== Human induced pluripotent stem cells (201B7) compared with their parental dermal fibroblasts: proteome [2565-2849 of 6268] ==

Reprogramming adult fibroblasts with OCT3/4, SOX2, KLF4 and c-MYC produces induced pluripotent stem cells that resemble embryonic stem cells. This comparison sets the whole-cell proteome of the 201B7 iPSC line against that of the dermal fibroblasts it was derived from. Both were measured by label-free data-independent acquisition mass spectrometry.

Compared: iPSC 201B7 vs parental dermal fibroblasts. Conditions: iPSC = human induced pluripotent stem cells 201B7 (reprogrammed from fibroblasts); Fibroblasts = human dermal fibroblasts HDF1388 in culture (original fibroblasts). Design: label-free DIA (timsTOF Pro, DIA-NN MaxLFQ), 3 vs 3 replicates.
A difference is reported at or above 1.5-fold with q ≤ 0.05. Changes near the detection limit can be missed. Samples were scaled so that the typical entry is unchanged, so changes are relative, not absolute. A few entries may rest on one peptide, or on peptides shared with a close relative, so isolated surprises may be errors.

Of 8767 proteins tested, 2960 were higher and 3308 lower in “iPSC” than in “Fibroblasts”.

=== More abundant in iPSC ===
- FSAF1 (40S small subunit processome assembly factor 1); 3.3x, 3/3 agree
- WDCP (WD repeat and coiled-coil-containing protein); 3.3x, 3/3 agree
- SNRPA1 (U2 small nuclear ribonucleoprotein A'); 3.3x, 3/3 agree
- PSME3 (Proteasome activator complex subunit 3); 3.3x, 3/3 agree
- RBM8A (RNA-binding protein 8A); 3.3x, 3/3 agree
- PHF10 (PHD finger protein 10); 3.3x, 3/3 agree
- NSMCE3 (Non-structural maintenance of chromosomes element 3 homolog); 3.3x, 3/3 agree
- ING5 (Inhibitor of growth protein 5); 3.3x, 3/3 agree
- TIMM13 (Mitochondrial import inner membrane translocase subunit Tim13); 3.3x, 3/3 agree
- MRPL17 (Large ribosomal subunit protein bL17m); 3.3x, 3/3 agree
- RLF (Zinc finger protein Rlf); 3.3x, 3/3 agree
- SRCAP (Helicase SRCAP); 3.3x, 3/3 agree
- EP400 (E1A-binding protein p400); 3.3x, 3/3 agree
- KLHDC3 (Kelch domain-containing protein 3); 3.3x, 3/3 agree
- CWC22 (Pre-mRNA-splicing factor CWC22 homolog); 3.3x, 3/3 agree
- HIKESHI (Protein Hikeshi); 3.3x, 3/3 agree
- CNOT11 (CCR4-NOT transcription complex subunit 11); 3.3x, 3/3 agree
- EMG1 (Ribosomal RNA small subunit methyltransferase NEP1); 3.3x, 3/3 agree
- AURKAIP1 (Small ribosomal subunit protein mS38); 3.3x, 3/3 agree
- ZNF639 (Zinc finger protein 639); 3.3x, 3/3 agree
- GEMIN4 (Gem-associated protein 4); 3.3x, 3/3 agree
- CPSF3 (Cleavage and polyadenylation specificity factor subunit 3); 3.3x, 3/3 agree
- PNPLA4 (Patatin-like phospholipase domain-containing protein 4); 3.3x, 3/3 agree
- MRPL35 (Large ribosomal subunit protein bL35m); 3.3x, 3/3 agree
- DIMT1 (Dimethyladenosine transferase); 3.3x, 3/3 agree
- LBR (Delta(14)-sterol reductase LBR); 3.3x, 3/3 agree
- SREBF2 (Sterol regulatory element-binding protein 2); 3.3x, 3/3 agree
- ZNF106 (Zinc finger protein 106); 3.3x, 3/3 agree
- RPP25 (Ribonuclease P protein subunit p25); 3.3x, 3/3 agree
- SETD2 (Histone-lysine N-methyltransferase SETD2); 3.3x, 3/3 agree
- DHX35 (Probable ATP-dependent RNA helicase DHX35); 3.3x, 3/3 agree
- TADA1 (Transcriptional adapter 1); 3.3x, 3/3 agree
- ANXA3 (Annexin A3); 3.3x, 3/3 agree
- NELFA (Negative elongation factor A); 3.3x, 3/3 agree
- SLC16A1 (Monocarboxylate transporter 1); 3.3x, 3/3 agree
- SURF2 (Surfeit locus protein 2); 3.3x, 3/3 agree
- WDR83 (WD repeat domain-containing protein 83); 3.3x, 3/3 agree
- KANSL3 (KAT8 regulatory NSL complex subunit 3); 3.3x, 3/3 agree
- DPY30 (Protein dpy-30 homolog); 3.3x, 3/3 agree
- RNASEH2C (Ribonuclease H2 subunit C); 3.3x, 3/3 agree
- TOP3A (DNA topoisomerase 3-alpha); 3.2x, 3/3 agree
- MEPCE (7SK snRNA methylphosphate capping enzyme); 3.2x, 3/3 agree
- NOP53 (Ribosome biogenesis protein NOP53); 3.2x, 3/3 agree
- DPH1 (2-(3-amino-3-carboxypropyl)histidine synthase subunit 1); 3.2x, 3/3 agree
- RAVER1 (Ribonucleoprotein PTB-binding 1); 3.2x, 3/3 agree
- MYO19 (Unconventional myosin-XIX); 3.2x, 3/3 agree
- GCSH (Glycine cleavage system H protein, mitochondrial); 3.2x, 3/3 agree
- PPWD1 (Peptidylprolyl isomerase domain and WD repeat-containing protein 1); 3.2x, 3/3 agree
- SGPL1 (Sphingosine-1-phosphate lyase 1); 3.2x, 3/3 agree
- SMC3 (Structural maintenance of chromosomes protein 3); 3.2x, 3/3 agree
- CHCHD5 (Coiled-coil-helix-coiled-coil-helix domain-containing protein 5); 3.2x, 3/3 agree
- PODXL (Podocalyxin); 3.2x, 3/3 agree
- CHERP (Calcium homeostasis endoplasmic reticulum protein); 3.2x, 3/3 agree
- TRMT1L (tRNA (guanine(27)-N(2))-dimethyltransferase); 3.2x, 3/3 agree
- IK (Protein Red); 3.2x, 3/3 agree
- MAU2 (MAU2 chromatid cohesion factor homolog); 3.2x, 3/3 agree
- PLEKHJ1 (Pleckstrin homology domain-containing family J member 1); 3.2x, 3/3 agree
- EXOSC1 (Exosome complex component CSL4); 3.2x, 3/3 agree
- WDR36 (WD repeat-containing protein 36); 3.2x, 3/3 agree
- RPL7L1 (Ribosomal protein uL30-like); 3.2x, 3/3 agree
- MED22 (Mediator of RNA polymerase II transcription subunit 22); 3.2x, 3/3 agree
- TLE1 (Transducin-like enhancer protein 1); 3.2x, 3/3 agree
- PEG10 (Retrotransposon-derived protein PEG10); 3.2x, 3/3 agree
- KDM5B (Lysine-specific demethylase 5B); 3.2x, 3/3 agree
- DDX46 (Probable ATP-dependent RNA helicase DDX46); 3.2x, 3/3 agree
- DDX41 (Probable ATP-dependent RNA helicase DDX41); 3.2x, 3/3 agree
- OTUD6B (Deubiquitinase OTUD6B); 3.2x, 3/3 agree
- CNOT10 (CCR4-NOT transcription complex subunit 10); 3.2x, 3/3 agree
- SFXN5 (Sideroflexin-5); 3.2x, 3/3 agree
- USP19 (Ubiquitin carboxyl-terminal hydrolase 19); 3.2x, 3/3 agree
- QTRT2 (Queuine tRNA-ribosyltransferase accessory subunit 2); 3.2x, 3/3 agree
- NOL6 (Nucleolar protein 6); 3.2x, 3/3 agree
- HNRNPAB (Heterogeneous nuclear ribonucleoprotein A/B); 3.2x, 3/3 agree
- OBI1 (ORC ubiquitin ligase 1); 3.2x, 3/3 agree
- LENG8 (Leukocyte receptor cluster member 8); 3.2x, 3/3 agree
- WDR33 (pre-mRNA 3' end processing protein WDR33); 3.2x, 3/3 agree
- LTN1 (E3 ubiquitin-protein ligase listerin); 3.2x, 3/3 agree
- NOTCH1 (Neurogenic locus notch homolog protein 1); 3.2x, 3/3 agree
- UTP4 (U3 small nucleolar RNA-associated protein 4 homolog); 3.2x, 3/3 agree
- SRPK1 (SRSF protein kinase 1); 3.2x, 3/3 agree
- DSN1 (Kinetochore-associated protein DSN1 homolog); 3.2x, 3/3 agree
- UBE2T (Ubiquitin-conjugating enzyme E2 T); 3.2x, 3/3 agree
- CNOT6L (CCR4-NOT transcription complex subunit 6-like); 3.2x, 3/3 agree
- NFYC (Nuclear transcription factor Y subunit gamma); 3.2x, 3/3 agree
- SDAD1 (Protein SDA1 homolog); 3.2x, 3/3 agree
- TOMM5 (Mitochondrial import receptor subunit TOM5 homolog); 3.2x, 3/3 agree
- NOP2 (28S rRNA (cytosine(4447)-C(5))-methyltransferase); 3.2x, 3/3 agree
- YRDC (Threonylcarbamoyl-AMP synthase); 3.2x, 3/3 agree
- CUEDC2 (CUE domain-containing protein 2); 3.2x, 3/3 agree
- THOC1 (THO complex subunit 1); 3.2x, 3/3 agree
- DNTTIP2 (Deoxynucleotidyltransferase terminal-interacting protein 2); 3.2x, 3/3 agree
- RNF20 (E3 ubiquitin-protein ligase BRE1A); 3.2x, 3/3 agree
- TMEM70 (Transmembrane protein 70, mitochondrial); 3.2x, 3/3 agree
- LPCAT1 (Lysophosphatidylcholine acyltransferase 1); 3.2x, 3/3 agree
- SREK1IP1 (Protein SREK1IP1); 3.2x, 3/3 agree

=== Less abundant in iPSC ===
- GALNT16 (Polypeptide N-acetylgalactosaminyltransferase 16); 4.7x, 3/3 agree
- MIB2 (E3 ubiquitin-protein ligase MIB2); 4.7x, 3/3 agree
- TTC7A (Tetratricopeptide repeat protein 7A); 4.7x, 3/3 agree
- EML1 (Echinoderm microtubule-associated protein-like 1); 4.7x, 3/3 agree
- DCUN1D3 (DCN1-like protein 3); 4.7x, 3/3 agree
- USE1 (Vesicle transport protein USE1); 4.7x, 3/3 agree
- UFM1 (Ubiquitin-fold modifier 1); 4.7x, 3/3 agree
- DDAH1 (N(G),N(G)-dimethylarginine dimethylaminohydrolase 1); 4.7x, 3/3 agree
- TPP1 (Tripeptidyl-peptidase 1); 4.7x, 3/3 agree
- TMEM120A (Transmembrane protein 120A); 4.7x, 3/3 agree
- AIFM2 (Ferroptosis suppressor protein 1); 4.7x, 3/3 agree
- KYNU (Kynureninase); 4.6x, 3/3 agree
- HEXB (Beta-hexosaminidase subunit beta); 4.6x, 3/3 agree
- EML3 (Echinoderm microtubule-associated protein-like 3); 4.6x, 3/3 agree
- TMEM260 (Protein O-mannosyl-transferase TMEM260); 4.6x, 2/2 agree
- MINDY2 (Ubiquitin carboxyl-terminal hydrolase MINDY-2); 4.6x, 3/3 agree
- DNAH8 (Dynein axonemal heavy chain 8); 4.6x, 3/3 agree
- CRYBG3 (Very large A-kinase anchor protein); 4.6x, 3/3 agree
- RCN1 (Reticulocalbin-1); 4.6x, 3/3 agree
- CNPY4 (Protein canopy homolog 4); 4.6x, 3/3 agree
- FEM1C (Protein fem-1 homolog C); 4.6x, 2/2 agree
- NIPSNAP3A (Protein NipSnap homolog 3A); 4.6x, 3/3 agree
- MEAK7 (MTOR-associated protein MEAK7); 4.6x, 3/3 agree
- ITPR3 (Inositol 1,4,5-trisphosphate-gated calcium channel ITPR3); 4.6x, 3/3 agree
- NKIRAS1 (NF-kappa-B inhibitor-interacting Ras-like protein 1); 4.6x, 3/3 agree
- NPTN (Neuroplastin); 4.6x, 3/3 agree
- INF2 (Inverted formin-2); 4.6x, 3/3 agree
- GLS (Glutaminase kidney isoform, mitochondrial); 4.6x, 3/3 agree
- PIK3CB (Phosphatidylinositol 4,5-bisphosphate 3-kinase catalytic subunit beta isoform); 4.6x, 3/3 agree
- CALU (Calumenin); 4.6x, 3/3 agree
- HSDL2 (Hydroxysteroid dehydrogenase-like protein 2); 4.5x, 3/3 agree
- TAGLN (Transgelin); 4.5x, 3/3 agree
- CARD19 (Caspase recruitment domain-containing protein 19); 4.5x, 3/3 agree
- EHBP1 (EH domain-binding protein 1); 4.5x, 3/3 agree
- TPBG (Trophoblast glycoprotein); 4.5x, 3/3 agree
- HECTD4 (Probable E3 ubiquitin-protein ligase HECTD4); 4.5x, 3/3 agree
- ARPIN (Arpin); 4.5x, 3/3 agree
- MFSD1 (Lysosomal dipeptide transporter MFSD1); 4.5x, 3/3 agree
- P4HTM (Transmembrane prolyl 4-hydroxylase); 4.5x, 3/3 agree
- RTN4 (Reticulon-4); 4.5x, 3/3 agree
- AP3S1 (AP-3 complex subunit sigma-1); 4.5x, 3/3 agree
- CRELD1 (Protein disulfide isomerase CRELD1); 4.5x, 3/3 agree
- ZSWIM7 (Zinc finger SWIM domain-containing protein 7); 4.5x, 3/3 agree
- DGKQ (Diacylglycerol kinase theta); 4.5x, 3/3 agree
- FCHO2 (F-BAR domain only protein 2); 4.5x, 3/3 agree
- CCN1 (CCN family member 1); 4.5x, 3/3 agree
- RAB31 (Ras-related protein Rab-31); 4.5x, 3/3 agree
- ARL8B (ADP-ribosylation factor-like protein 8B); 4.5x, 3/3 agree
- COMMD10 (COMM domain-containing protein 10); 4.5x, 3/3 agree
- LPGAT1 (Acyl-CoA:lysophosphatidylglycerol acyltransferase 1); 4.5x, 3/3 agree
- TAP2 (Antigen peptide transporter 2); 4.4x, 3/3 agree
- TPM2 (Tropomyosin beta chain); 4.4x, 3/3 agree
- SLC2A10 (Solute carrier family 2, facilitated glucose transporter member 10); 4.4x, 3/3 agree
- LUC7L2 (Putative RNA-binding protein Luc7-like 2); 4.4x, 3/3 agree
- CACNA1H (Voltage-dependent T-type calcium channel subunit alpha-1H); 4.4x, 2/2 agree
- AMFR (E3 ubiquitin-protein ligase AMFR); 4.4x, 3/3 agree
- POFUT2 (GDP-fucose protein O-fucosyltransferase 2); 4.4x, 3/3 agree
- ZSCAN29 (Zinc finger and SCAN domain-containing protein 29); 4.4x, 3/3 agree
- MYO9A (Unconventional myosin-IXa); 4.4x, 2/2 agree
- RPS6KA3 (Ribosomal protein S6 kinase alpha-3); 4.4x, 3/3 agree
- DBNL (Drebrin-like protein); 4.4x, 3/3 agree
- DSTYK (Dual serine/threonine and tyrosine protein kinase); 4.4x, 3/3 agree
- LRIF1 (Ligand-dependent nuclear receptor-interacting factor 1); 4.4x, 3/3 agree
- UBASH3B (Ubiquitin-associated and SH3 domain-containing protein B); 4.4x, 3/3 agree
- SYPL1 (Synaptophysin-like protein 1); 4.4x, 3/3 agree
- ABI1 (Abl interactor 1); 4.4x, 3/3 agree
- KLC2 (Kinesin light chain 2); 4.4x, 3/3 agree
- CYP2R1 (Vitamin D 25-hydroxylase); 4.4x, 3/3 agree
- SMAP2 (Stromal membrane-associated protein 2); 4.3x, 3/3 agree
- SEC23A (Protein transport protein Sec23A); 4.3x, 3/3 agree
- BORCS8 (BLOC-1-related complex subunit 8); 4.3x, 3/3 agree
- PTGR3 (Prostaglandin reductase 3); 4.3x, 3/3 agree
- PYGL (Glycogen phosphorylase, liver form); 4.3x, 3/3 agree
- ZKSCAN1 (Zinc finger protein with KRAB and SCAN domains 1); 4.3x, 3/3 agree
- RHOG (Rho-related GTP-binding protein RhoG); 4.3x, 3/3 agree
- RARS1 (Arginine--tRNA ligase, cytoplasmic); 4.3x, 3/3 agree
- TFRC (Transferrin receptor protein 1); 4.3x, 3/3 agree
- ASAP1 (Arf-GAP with SH3 domain, ANK repeat and PH domain-containing protein 1); 4.3x, 3/3 agree
- TXNIP (Thioredoxin-interacting protein); 4.3x, 3/3 agree
- RILPL1 (RILP-like protein 1); 4.2x, 3/3 agree
- RAB30 (Ras-related protein Rab-30); 4.2x, 3/3 agree
- PRKAA1 (5'-AMP-activated protein kinase catalytic subunit alpha-1); 4.2x, 3/3 agree
- ACTBL2 (Beta-actin-like protein 2); 4.2x, 3/3 agree
- ACSL1 (Long-chain-fatty-acid--CoA ligase 1); 4.2x, 3/3 agree
- FER (Tyrosine-protein kinase Fer); 4.2x, 2/2 agree
- GOLGA1 (Golgin subfamily A member 1); 4.2x, 3/3 agree
- PACS1 (Phosphofurin acidic cluster sorting protein 1); 4.2x, 3/3 agree
- HMGN3 (High mobility group nucleosome-binding domain-containing protein 3); 4.2x, 3/3 agree
- CHKB (Choline/ethanolamine kinase); 4.2x, 3/3 agree
- PEAK1 (Inactive tyrosine-protein kinase PEAK1); 4.2x, 3/3 agree
- CSTB (Cystatin-B); 4.2x, 3/3 agree
- MPC2 (Mitochondrial pyruvate carrier 2); 4.2x, 3/3 agree
- SH3RF1 (E3 ubiquitin-protein ligase SH3RF1); 4.2x, 3/3 agree
- CEP170 (Centrosomal protein of 170 kDa); 4.2x, 3/3 agree
- PAMR1 (Inactive serine protease PAMR1); 4.2x, 3/3 agree

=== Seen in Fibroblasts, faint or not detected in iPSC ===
- BTN3A1 (Butyrophilin subfamily 3 member A1); 3/3 replicates
- RWDD2B (RWD domain-containing protein 2B); 3/3 replicates
- JUNB (Transcription factor JunB); 3/3 replicates
- EIF5A2 (Eukaryotic translation initiation factor 5A-2); 3/3 replicates
- CCN3 (CCN family member 3); 3/3 replicates
- PLXDC1 (Plexin domain-containing protein 1); 3/3 replicates
- MEGF6 (Multiple epidermal growth factor-like domains protein 6); 3/3 replicates
- SPATA18 (Mitochondria-eating protein); 3/3 replicates
- LMOD3 (Leiomodin-3); 3/3 replicates
- CDHR3 (Cadherin-related family member 3); 3/3 replicates
- RGS18 (Regulator of G-protein signaling 18); 3/3 replicates
- ZDHHC8 (Palmitoyltransferase ZDHHC8); 3/3 replicates
- CRIM1 (Cysteine-rich motor neuron 1 protein); 3/3 replicates
- BTN3A2 (Butyrophilin subfamily 3 member A2); 3/3 replicates
- WNT16 (Protein Wnt-16); 3/3 replicates
- LYRM9 (LYR motif-containing protein 9); 3/3 replicates
- WHAMM (WASP homolog-associated protein with actin, membranes and microtubules); 3/3 replicates
- RSAD2 (S-adenosylmethionine-dependent nucleotide dehydratase RSAD2); 3/3 replicates
- ORAI2 (Protein orai-2); 3/3 replicates
- POTEKP (Putative beta-actin-like protein 3); 3/3 replicates
- RFX2 (DNA-binding protein RFX2); 3/3 replicates
- ANGPTL4 (Angiopoietin-related protein 4); 3/3 replicates
- TESK1 (Dual specificity testis-specific protein kinase 1); 3/3 replicates
- BTBD8 (BTB/POZ domain-containing protein 8); 3/3 replicates
- PHKG1 (Phosphorylase b kinase gamma catalytic chain, skeletal muscle/heart isoform); 3/3 replicates
- ST6GALNAC6 (Alpha-N-acetylgalactosaminide alpha-2,6-sialyltransferase 6); 3/3 replicates
- CNTNAP4 (Contactin-associated protein-like 4); 3/3 replicates
- ZCWPW1 (Zinc finger CW-type PWWP domain protein 1); 3/3 replicates
- LATS1 (Serine/threonine-protein kinase LATS1); 3/3 replicates
- FGL2 (Fibroleukin); 3/3 replicates
- SMARCD3 (SWI/SNF-related matrix-associated actin-dependent regulator of chromatin subfamily D member 3); 3/3 replicates
- OLFML1 (Olfactomedin-like protein 1); 3/3 replicates
- RETREG1 (Reticulophagy regulator 1); 3/3 replicates
- FPR3 (N-formyl peptide receptor 3); 3/3 replicates
- PIGR (Polymeric immunoglobulin receptor); 3/3 replicates
- CIMAP3 (Ciliary microtubule-associated protein 3); 3/3 replicates
- TRAK2 (Trafficking kinesin-binding protein 2); 3/3 replicates
- NLRP1 (NACHT, LRR and PYD domains-containing protein 1); 3/3 replicates
- CLIP4 (CAP-Gly domain-containing linker protein 4); 3/3 replicates
- PCDHGB3 (Protocadherin gamma-B3); 3/3 replicates
- TMEM106A (Transmembrane protein 106A); 3/3 replicates
- SAMD15 (Sterile alpha motif domain-containing protein 15); 3/3 replicates
- PDCD1LG2 (Programmed cell death 1 ligand 2); 3/3 replicates
- THBS3 (Thrombospondin-3); 3/3 replicates
- PRAM1 (PML-RARA-regulated adapter molecule 1); 3/3 replicates
- NCALD (Neurocalcin-delta); 3/3 replicates
- ITGB8 (Integrin beta-8); 3/3 replicates
- BMP1 (Bone morphogenetic protein 1); 3/3 replicates
- ADAM12 (Disintegrin and metalloproteinase domain-containing protein 12); 3/3 replicates
- IL18 (Interleukin-18); 3/3 replicates
- CSF2RB (Cytokine receptor common subunit beta); 3/3 replicates
- FBXL21P (Putative F-box/LRR-repeat protein 21); 3/3 replicates
- TBX18 (T-box transcription factor TBX18); 3/3 replicates
- DUSP10 (Dual specificity protein phosphatase 10); 3/3 replicates
- C2 (Complement C2); 3/3 replicates
- NRG2 (Pro-neuregulin-2, membrane-bound isoform); 3/3 replicates
- FBXL17 (F-box/LRR-repeat protein 17); 3/3 replicates
- NRG1 (Pro-neuregulin-1, membrane-bound isoform); 3/3 replicates
- CACNA1C (Voltage-dependent L-type calcium channel subunit alpha-1C); 3/3 replicates
- RUNX1 (Runt-related transcription factor 1); 3/3 replicates
- C3orf18 (Uncharacterized protein C3orf18); 3/3 replicates
- RGS20 (Regulator of G-protein signaling 20); 3/3 replicates
- APOBEC3G (DNA dC->dU-editing enzyme APOBEC-3G); 3/3 replicates
- NIPAL2 (NIPA-like protein 2); 3/3 replicates
- CRPPA (D-ribitol-5-phosphate cytidylyltransferase); 3/3 replicates
- CNIH3 (Protein cornichon homolog 3); 3/3 replicates
- KCNC1 (Voltage-gated potassium channel KCNC1); 3/3 replicates
- BOC (Brother of CDO); 3/3 replicates
- TENM2 (Teneurin-2); 3/3 replicates
- MYEOV (Myeloma-overexpressed gene protein); 3/3 replicates
- CARD6 (Caspase recruitment domain-containing protein 6); 3/3 replicates
- ITLN1 (Intelectin-1); 3/3 replicates
- PGLYRP2 (N-acetylmuramoyl-L-alanine amidase); 3/3 replicates
- GUCY1B1 (Guanylate cyclase soluble subunit beta-1); 3/3 replicates
- ACKR3 (Atypical chemokine receptor 3); 3/3 replicates
- FBLN7 (Fibulin-7); 3/3 replicates
- COL11A2 (Collagen alpha-2(XI) chain); 3/3 replicates
- SLC66A2 (Solute carrier family 66 member 2); 3/3 replicates
- TYK2 (Non-receptor tyrosine-protein kinase TYK2); 3/3 replicates
- TMTC1 (Protein O-mannosyl-transferase TMTC1); 3/3 replicates
- REV3L (DNA polymerase zeta catalytic subunit); 3/3 replicates
- RNASE4 (Ribonuclease 4); 3/3 replicates
- ABI3BP (Target of Nesh-SH3); 3/3 replicates
- ARHGEF4 (Rho guanine nucleotide exchange factor 4); 3/3 replicates
- MSR1 (Macrophage scavenger receptor types I and II); 3/3 replicates
- SHB (SH2 domain-containing adapter protein B); 3/3 replicates
- FAM241A (Uncharacterized protein FAM241A); 3/3 replicates
- HGD (Homogentisate 1,2-dioxygenase); 3/3 replicates
- ZBTB38 (Zinc finger and BTB domain-containing protein 38); 3/3 replicates
- IHO1 (Interactor of HORMAD1 protein 1); 3/3 replicates
- NUDT18 (8-oxo-dGDP phosphatase NUDT18); 3/3 replicates
- PDGFC (Platelet-derived growth factor C); 3/3 replicates
- KCTD18 (BTB/POZ domain-containing protein KCTD18); 3/3 replicates
- IL13RA2 (Interleukin-13 receptor subunit alpha-2); 3/3 replicates
- HCRTR2 (Orexin receptor type 2); 3/3 replicates